## Whole-cell proteome of human HEK293 Flp-In T-REx cells expressing wild-type KRAS-APEX2 (1 to 290 of 7260)

KRAS is a small GTPase that relays growth-factor signals when bound to GTP and switches off when it hydrolyses GTP to GDP. These HEK293 cells carry a single, tetracycline-inducible copy of wild-type KRAS fused to APEX2, an engineered peroxidase used for proximity labelling. Here the total cellular proteome was measured after induction and serum starvation, not the labelled proteins.

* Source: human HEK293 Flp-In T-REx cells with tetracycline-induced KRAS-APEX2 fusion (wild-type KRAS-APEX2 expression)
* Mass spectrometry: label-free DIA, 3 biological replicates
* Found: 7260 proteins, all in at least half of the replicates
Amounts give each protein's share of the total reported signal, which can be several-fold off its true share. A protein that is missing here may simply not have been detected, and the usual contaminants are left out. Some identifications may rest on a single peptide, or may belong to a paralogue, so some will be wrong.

Gene	Accession	Protein name	Abundance (ppm)
H2AX	P16104	Histone H2AX	62000
H2BC12/H2BC11/H2BC17/…	O60814	Histone H2B type 1-K	43000
H3C1/H3-3A/H3-4/…	P68431	Histone H3.1	30000
H4C1	P62805	Histone H4	22000
ACTA2/ACTG2/ACTC1/…	P62736	Actin, aortic smooth muscle	16000
H1-4/H1-3/H1-2	P10412	Histone H1.4	12000
H2AC4/H2AC11/H2AC7/…	P04908	Histone H2A type 1-B/E	11000
ENO1	P06733	Alpha-enolase	9900
GAPDH	P04406	Glyceraldehyde-3-phosphate dehydrogenase	9800
UBB/UBC/RPS27A/…	P0CG47	Polyubiquitin-B	9600
HSP90AA1/HSP90AB1/HSP90AA2P/…	P07900	Heat shock protein HSP 90-alpha	8800
PPIA	P62937	Peptidyl-prolyl cis-trans isomerase A	7400
HSPA1A/HSPA1B/HSPA1L	P0DMV8	Heat shock 70 kDa protein 1A	6700
ACTB/ACTG1	P60709	Actin, cytoplasmic 1	6600
HSPA8/HSPA2	P11142	Heat shock cognate 71 kDa protein	6500
RAN	P62826	GTP-binding nuclear protein Ran	6100
TUBAL3/TUBA1B/TUBA4A/…	A6NHL2	Tubulin alpha chain-like 3	5900
TUBB4A/TUBB/TUBB4B	P04350	Tubulin beta-4A chain	5900
PKM	P14618	Pyruvate kinase PKM	4700
EEF1A1/EEF1A1P5	P68104	Elongation factor 1-alpha 1	4400
EEF2	P13639	Elongation factor 2	4300
LDHA/LDHB/LDHC/…	P00338	L-lactate dehydrogenase A chain	4300
PRDX1	Q06830	Peroxiredoxin-1	4300
MIF	P14174	Macrophage migration inhibitory factor	4000
CKB	P12277	Creatine kinase B-type	3900
NPM1	P06748	Nucleophosmin	3800
ALDOA	P04075	Fructose-bisphosphate aldolase A	3800
PFN1	P07737	Profilin-1	3700
HNRNPA1/HNRNPA1L3	P09651	Heterogeneous nuclear ribonucleoprotein A1	3300
EIF5A/EIF5A2/EIF5AL1	P63241	Eukaryotic translation initiation factor 5A-1	2900
RPL27A	P46776	Large ribosomal subunit protein uL15	2900
YWHAE	P62258	14-3-3 protein epsilon	2900
PGD	P52209	6-phosphogluconate dehydrogenase, decarboxylating	2800
HSPA9	P38646	Stress-70 protein, mitochondrial	2700
HSPD1	P10809	60 kDa heat shock protein, mitochondrial	2600
HNRNPA2B1	P22626	Heterogeneous nuclear ribonucleoproteins A2/B1	2600
PGK1	P00558	Phosphoglycerate kinase 1	2600
NME2/NME2P1	P22392	Nucleoside diphosphate kinase B	2600
HNRNPC	P07910	Heterogeneous nuclear ribonucleoproteins C1/C2	2600
TPI1	P60174	Triosephosphate isomerase	2400
SLC25A5/SLC25A4/SLC25A6/…	P05141	ADP/ATP translocase 2	2300
VIM	P08670	Vimentin	2200
HNRNPU	Q00839	Heterogeneous nuclear ribonucleoprotein U	2100
RPL22	P35268	Large ribosomal subunit protein eL22	2100
RPS4X/RPS4Y2	P62701	Small ribosomal subunit protein eS4, X isoform	2000
NCL	P19338	Nucleolin	1900
PARK7	Q99497	Parkinson disease protein 7	1900
GPI	P06744	Glucose-6-phosphate isomerase	1800
UCHL1	P09936	Ubiquitin carboxyl-terminal hydrolase isozyme L1	1800
RPL6	Q02878	Large ribosomal subunit protein eL6	1800
CCT8	P50990	T-complex protein 1 subunit theta	1800
RPS8	P62241	Small ribosomal subunit protein eS8	1800
PRDX2	P32119	Peroxiredoxin-2	1800
RPS18	P62269	Small ribosomal subunit protein uS13	1800
HNRNPD	Q14103	Heterogeneous nuclear ribonucleoprotein D0	1700
RPS15A	P62244	Small ribosomal subunit protein uS8	1700
HNRNPM	P52272	Heterogeneous nuclear ribonucleoprotein M	1700
SFPQ	P23246	Splicing factor, proline- and glutamine-rich	1700
HSPE1	P61604	10 kDa heat shock protein, mitochondrial	1600
RPS2	P15880	Small ribosomal subunit protein uS5	1600
RPS3A	P61247	Small ribosomal subunit protein eS1	1600
RPL31	P62899	Large ribosomal subunit protein eL31	1600
HSP90B1	P14625	Endoplasmin	1500
RPL7	P18124	Large ribosomal subunit protein uL30	1500
RPS9	P46781	Small ribosomal subunit protein uS4	1500
HNRNPA0	Q13151	Heterogeneous nuclear ribonucleoprotein A0	1500
H2AZ1/H2AZ2	P0C0S5	Histone H2A.Z	1500
RPL19	P84098	Large ribosomal subunit protein eL19	1500
RPL11	P62913	Large ribosomal subunit protein uL5	1500
RPL12	P30050	Large ribosomal subunit protein uL11	1500
HNRNPK	P61978	Heterogeneous nuclear ribonucleoprotein K	1500
PTMA	P06454	Prothymosin alpha	1500
RPS3	P23396	Small ribosomal subunit protein uS3	1500
PCBP2	Q15366	Poly(rC)-binding protein 2	1500
RPL35	P42766	Large ribosomal subunit protein uL29	1400
RPS13	P62277	Small ribosomal subunit protein uS15	1400
ATP5F1B	P06576	ATP synthase F(1) complex subunit beta, mitochondrial	1400
TUBA1B/TUBA4A	P68363	Tubulin alpha-1B chain	1400
RPS14	P62263	Small ribosomal subunit protein uS11	1400
SUMO3/SUMO2/SUMO4	P55854	Small ubiquitin-related modifier 3	1400
RPL28	P46779	Large ribosomal subunit protein eL28	1400
EIF4A1	P60842	Eukaryotic initiation factor 4A-I	1400
YWHAQ	P27348	14-3-3 protein theta	1400
RPSA/RPSA2	P08865	Small ribosomal subunit protein uS2	1300
RPL17	P18621	Large ribosomal subunit protein uL22	1300
ATP5F1A	P25705	ATP synthase F(1) complex subunit alpha, mitochondrial	1300
RPL13	P26373	Large ribosomal subunit protein eL13	1300
RPL23A	P62750	Large ribosomal subunit protein uL23	1300
CALM1/CALM2/CALM3	P0DP23	Calmodulin-1	1300
APRT	P07741	Adenine phosphoribosyltransferase	1300
H2BC11/H2BC17/H2BC3/…	P06899	Histone H2B type 1-J	1300
ABCB6	Q9NP58	ATP-binding cassette sub-family B member 6	1200
TXN	P10599	Thioredoxin	1200
PEBP1	P30086	Phosphatidylethanolamine-binding protein 1	1200
FASN	P49327	Fatty acid synthase	1200
SPAG7	O75391	Sperm-associated antigen 7	1200
RPS25	P62851	Small ribosomal subunit protein eS25	1200
ANP32A/ANP32CP	P39687	Acidic leucine-rich nuclear phosphoprotein 32 family member A	1200
RPL4	P36578	Large ribosomal subunit protein uL4	1200
CALR	P27797	Calreticulin	1200
RPS16	P62249	Small ribosomal subunit protein uS9	1200
HNRNPH1	P31943	Heterogeneous nuclear ribonucleoprotein H	1200
PGAM1	P18669	Phosphoglycerate mutase 1	1200
RPL18	Q07020	Large ribosomal subunit protein eL18	1100
DDX5	P17844	Probable ATP-dependent RNA helicase DDX5	1100
RPL23	P62829	Large ribosomal subunit protein uL14	1100
EEF1G	P26641	Elongation factor 1-gamma	1100
SETSIP/SET	P0DME0	Protein SETSIP	1100
RPL15	P61313	Large ribosomal subunit protein eL15	1100
TUFM	P49411	Elongation factor Tu, mitochondrial	1100
RPL26/RPL26L1	P61254	Large ribosomal subunit protein uL24	1100
RPL5	P46777	Large ribosomal subunit protein uL18	1100
SRSF3	P84103	Serine/arginine-rich splicing factor 3	1100
PARP1	P09874	Poly [ADP-ribose] polymerase 1	1100
RPL10/RPL10L	P27635	Large ribosomal subunit protein uL16	1100
RPLP2	P05387	Large ribosomal subunit protein P2	1100
GSTO1	P78417	Glutathione S-transferase omega-1	1000
MDH2	P40926	Malate dehydrogenase, mitochondrial	1000
CFL1/CFL2	P23528	Cofilin-1	1000
RPS7	P62081	Small ribosomal subunit protein eS7	1000
RPS12	P25398	Small ribosomal subunit protein eS12	1000
SOD1	P00441	Superoxide dismutase [Cu-Zn]	1000
RPL27	P61353	Large ribosomal subunit protein eL27	1000
TBCA	O75347	Tubulin-specific chaperone A	1000
RPL36A/RPL36AL	P83881	Large ribosomal subunit protein eL42	990
PRDX3	P30048	Thioredoxin-dependent peroxide reductase, mitochondrial	990
RPL14	P50914	Large ribosomal subunit protein eL14	980
SRSF2	Q01130	Serine/arginine-rich splicing factor 2	980
RPLP0	P05388	Large ribosomal subunit protein uL10	980
PTGES3	Q15185	Prostaglandin E synthase 3	970
UBA1	P22314	Ubiquitin-like modifier-activating enzyme 1	970
TALDO1	P37837	Transaldolase	960
TUBB4B	P68371	Tubulin beta-4B chain	960
RPL32	P62910	Large ribosomal subunit protein eL32	960
RPL34	P49207	Large ribosomal subunit protein eL34	940
SLC25A3	Q00325	Solute carrier family 25 member 3	940
PCNA	P12004	Proliferating cell nuclear antigen	930
RPL8	P62917	Large ribosomal subunit protein uL2	920
SYNCRIP	O60506	Heterogeneous nuclear ribonucleoprotein Q	910
FBL	P22087	rRNA 2'-O-methyltransferase fibrillarin	910
NONO	Q15233	Non-POU domain-containing octamer-binding protein	910
TAGLN2	P37802	Transgelin-2	900
RPS10	P46783	Small ribosomal subunit protein eS10	900
SHMT2	P34897	Serine hydroxymethyltransferase, mitochondrial	900
RPL7A	P62424	Large ribosomal subunit protein eL8	890
SRSF4/SRSF6	Q08170	Serine/arginine-rich splicing factor 4	890
DDX39B	Q13838	Spliceosome RNA helicase DDX39B	880
STMN1	P16949	Stathmin	870
RPS20	P60866	Small ribosomal subunit protein uS10	870
FKBP1A	P62942	Peptidyl-prolyl cis-trans isomerase FKBP1A	860
SRSF7	Q16629	Serine/arginine-rich splicing factor 7	850
ILF2	Q12905	Interleukin enhancer-binding factor 2	840
CCT4	P50991	T-complex protein 1 subunit delta	840
RPS17	P08708	Small ribosomal subunit protein eS17	840
CSE1L	P55060	Exportin-2	830
RPL35A	P18077	Large ribosomal subunit protein eL33	830
NME1	P15531	Nucleoside diphosphate kinase A	830
YBX3/YBX1/YBX2	P16989	Y-box-binding protein 3	830
PHB1	P35232	Prohibitin 1	830
RBMX/RBMXL1	P38159	RNA-binding motif protein, X chromosome	830
PPA1	Q15181	Inorganic pyrophosphatase	820
PRDX6	P30041	Peroxiredoxin-6	820
RPL29	P47914	Large ribosomal subunit protein eL29	820
PHB2	Q99623	Prohibitin-2	820
PGRMC1	O00264	Membrane-associated progesterone receptor component 1	810
RPL30	P62888	Large ribosomal subunit protein eL30	810
CCT2	P78371	T-complex protein 1 subunit beta	800
RPS27/RPS27L	P42677	Small ribosomal subunit protein eS27	800
PHGDH	O43175	D-3-phosphoglycerate dehydrogenase	800
UBE2N	P61088	Ubiquitin-conjugating enzyme E2 N	790
RANBP1	P43487	Ran-specific GTPase-activating protein	790
CCT3	P49368	T-complex protein 1 subunit gamma	790
RPL36	Q9Y3U8	Large ribosomal subunit protein eL36	780
PA2G4	Q9UQ80	Proliferation-associated protein 2G4	780
AHCY	P23526	Adenosylhomocysteinase	770
TRIM28	Q13263	Transcription intermediary factor 1-beta	760
H2AC11/H2AC20/H2AC18/…	P0C0S8	Histone H2A type 1	760
FAU	P62861	Ubiquitin-like FUBI-ribosomal protein eS30 fusion protein	760
GLO1	Q04760	Lactoylglutathione lyase	760
RPS6	P62753	Small ribosomal subunit protein eS6	750
ILF3/STRBP	Q12906	Interleukin enhancer-binding factor 3	750
LMNB1	P20700	Lamin-B1	750
RPS5	P46782	Small ribosomal subunit protein uS7	740
RHOC/RHOA/RHOB	P08134	Rho-related GTP-binding protein RhoC	730
HPRT1	P00492	Hypoxanthine-guanine phosphoribosyltransferase	720
RPS11	P62280	Small ribosomal subunit protein uS17	720
TKT	P29401	Transketolase	720
RPL3	P39023	Large ribosomal subunit protein uL3	710
CCT6A	P40227	T-complex protein 1 subunit zeta	710
DHX9	Q08211	ATP-dependent RNA helicase A	710
HNRNPL	P14866	Heterogeneous nuclear ribonucleoprotein L	710
CANX	P27824	Calnexin	710
DDX21	Q9NR30	Nucleolar RNA helicase 2	710
PPIB	P23284	Peptidyl-prolyl cis-trans isomerase B	700
RPL13A/RPL13AP3	P40429	Large ribosomal subunit protein uL13	690
RACK1	P63244	Small ribosomal subunit protein RACK1	680
CCT5	P48643	T-complex protein 1 subunit epsilon	680
HMGA1	P17096	High mobility group protein HMG-I/HMG-Y	680
RPS28	P62857	Small ribosomal subunit protein eS28	670
RPS23	P62266	Small ribosomal subunit protein uS12	670
TPM4	P67936	Tropomyosin alpha-4 chain	670
KRAS	P01116	GTPase KRas	660
YWHAZ	P63104	14-3-3 protein zeta/delta	660
GART	P22102	Trifunctional purine biosynthetic protein adenosine-3	650
PTBP1	P26599	Polypyrimidine tract-binding protein 1	650
GOT2	P00505	Aspartate aminotransferase, mitochondrial	640
NASP	P49321	Nuclear autoantigenic sperm protein	630
TCP1	P17987	T-complex protein 1 subunit alpha	620
RPL9	P32969	Large ribosomal subunit protein uL6	620
DDX3X/DDX3Y	O00571	ATP-dependent RNA helicase DDX3X	620
NUDC	Q9Y266	Nuclear migration protein nudC	620
UBE2V1	Q13404	Ubiquitin-conjugating enzyme E2 variant 1	620
TRPC1	P48995	Short transient receptor potential channel 1	610
AK2	P54819	Adenylate kinase 2, mitochondrial	610
VDAC2	P45880	Non-selective voltage-gated ion channel VDAC2	610
HNRNPA3	P51991	Heterogeneous nuclear ribonucleoprotein A3	610
SUB1	P53999	Activated RNA polymerase II transcriptional coactivator p15	610
KRT8	P05787	Keratin, type II cytoskeletal 8	600
GANAB	Q14697	Neutral alpha-glucosidase AB	600
HNRNPF	P52597	Heterogeneous nuclear ribonucleoprotein F	600
LTA4H	P09960	Leukotriene A-4 hydrolase	600
KHSRP	Q92945	Far upstream element-binding protein 2	600
BANF1	O75531	Barrier-to-autointegration factor	590
PDIA3	P30101	Protein disulfide-isomerase A3	590
TARS3/TARS1	A2RTX5	Threonine--tRNA ligase 2, cytoplasmic	590
DPYSL5	Q9BPU6	Dihydropyrimidinase-related protein 5	590
ACLY	P53396	ATP-citrate synthase	590
RPL18A	Q02543	Large ribosomal subunit protein eL20	580
STIP1	P31948	Stress-induced-phosphoprotein 1	580
SNRPG/SNRPGP15	P62308	Small nuclear ribonucleoprotein G	580
RPS19	P39019	Small ribosomal subunit protein eS19	580
EIF3G	O75821	Eukaryotic translation initiation factor 3 subunit G	580
SNRNP70	P08621	U1 small nuclear ribonucleoprotein 70 kDa	580
COX4I1	P13073	Cytochrome c oxidase subunit 4 isoform 1, mitochondrial	570
BSG	P35613	Basigin	570
NACA	Q13765	Nascent polypeptide-associated complex subunit alpha	560
GLRX3	O76003	Glutaredoxin-3	560
ALYREF	Q86V81	THO complex subunit 4	560
DDT/DDTL	P30046	D-dopachrome decarboxylase	560
RPS21	P63220	Small ribosomal subunit protein eS21	560
PAICS	P22234	Bifunctional phosphoribosylaminoimidazole carboxylase/phosphoribosylaminoimidazole succinocarboxamide synthetase	550
CS	O75390	Citrate synthase, mitochondrial	550
FUS	P35637	RNA-binding protein FUS	550
PPA2	Q9H2U2	Inorganic pyrophosphatase 2, mitochondrial	540
KIF22	Q14807	Kinesin-like protein KIF22	540
CSK	P41240	Tyrosine-protein kinase CSK	540
MTHFD1	P11586	C-1-tetrahydrofolate synthase, cytoplasmic	540
KIN	O60870	DNA/RNA-binding protein KIN17	530
SNRPD2	P62316	Small nuclear ribonucleoprotein Sm D2	530
IMPDH2	P12268	Inosine-5'-monophosphate dehydrogenase 2	530
TNPO1	Q92973	Transportin-1	530
VCP	P55072	Transitional endoplasmic reticulum ATPase	520
PPP2R1A	P30153	Serine/threonine-protein phosphatase 2A 65 kDa regulatory subunit A alpha isoform	520
RPL24	P83731	Large ribosomal subunit protein eL24	520
ATP5MG	O75964	ATP synthase F(0) complex subunit g, mitochondrial	520
CLIC1	O00299	Chloride intracellular channel protein 1	520
EEF1D	P29692	Elongation factor 1-delta	520
HSPA5	P11021	Endoplasmic reticulum chaperone BiP	510
PABPC1/PABPC1L	P11940	Polyadenylate-binding protein 1	510
EWSR1	Q01844	RNA-binding protein EWS	510
COX5A	P20674	Cytochrome c oxidase subunit 5A, mitochondrial	510
MARCKS	P29966	Myristoylated alanine-rich C-kinase substrate	510
XRCC6	P12956	X-ray repair cross-complementing protein 6	510
RBBP7	Q16576	Histone-binding protein RBBP7	510
PLS3	P13797	Plastin-3	510
ARF3/ARF1	P61204	ADP-ribosylation factor 3	500
NAPA	P54920	Alpha-soluble NSF attachment protein	500
OAT	P04181	Ornithine aminotransferase, mitochondrial	500
RPL21	P46778	Large ribosomal subunit protein eL21	500
PCBP1	Q15365	Poly(rC)-binding protein 1	500
CCT7	Q99832	T-complex protein 1 subunit eta	500
HMGB2	P26583	High mobility group protein B2	490
ELOB	Q15370	Elongin-B	490
TPM3	P06753	Tropomyosin alpha-3 chain	490
VDAC1	P21796	Non-selective voltage-gated ion channel VDAC1	490
MT-CO2	P00403	Cytochrome c oxidase subunit 2	490
SNRPD1	P62314	Small nuclear ribonucleoprotein Sm D1	490
PRPF19	Q9UMS4	Pre-mRNA-processing factor 19	490
PSMA4	P25789	Proteasome subunit alpha type-4	490
SERBP1	Q8NC51	SERPINE1 mRNA-binding protein 1	480
RPL10A	P62906	Large ribosomal subunit protein uL1	480
EIF4G1	Q04637	Eukaryotic translation initiation factor 4 gamma 1	480
ESD	P10768	S-formylglutathione hydrolase	480
CDC37	Q16543	Hsp90 co-chaperone Cdc37	480
PRKDC	P78527	DNA-dependent protein kinase catalytic subunit	480
CBLN4	Q9NTU7	Cerebellin-4	480
KRT18	P05783	Keratin, type I cytoskeletal 18	480
EZR/MSN/RDX	P15311	Ezrin	480
SSBP1	Q04837	Single-stranded DNA-binding protein, mitochondrial	480
PFKP	Q01813	ATP-dependent 6-phosphofructokinase, platelet type	480

Core histones lead the list, followed by glycolytic enzymes (ENO1, GAPDH, PKM, ALDOA), HSP90 and HSP70 chaperones, actins, tubulins and translation elongation factors, as expected for a cultured human cell lysate. The fusion protein is expressed above endogenous KRAS, so this reflects cells that overexpress KRAS.